== NCU09533 (NAD binding Rossmann fold oxidoreductase), Neurospora crassa ==

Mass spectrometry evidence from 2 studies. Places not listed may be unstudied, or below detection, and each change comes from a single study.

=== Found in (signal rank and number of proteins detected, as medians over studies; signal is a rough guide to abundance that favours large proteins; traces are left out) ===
• mycelium  #920 of 3600 (1 study)
• cultured cells  #1300 of 3600 (1 study)
• conidia  #1400 of 3600 (1 study)